Title: Danio rerio zgc:163061 – Histone H1

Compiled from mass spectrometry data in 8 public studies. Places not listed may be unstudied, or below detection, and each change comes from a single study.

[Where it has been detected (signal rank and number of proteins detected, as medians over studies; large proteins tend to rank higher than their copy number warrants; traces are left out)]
  endothelial cells; no. 20 of 2000 (1 study)
  larval trunk; no. 71 of 5700 (1 study)
  larva; no. 77 of 3700 (2 studies, 51 to 100)
  atrium; no. 450 of 5300 (1 study)
  heart; no. 240 of 1200 (1 study)
  ventricle; no. 730 of 5000 (1 study)
  eye; no. 680 of 1700 (2 studies, 260 to 1100)

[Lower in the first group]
  whole eyes of adult zebrafish; bbs1 knockout vs wild type: 1.6× (n=4)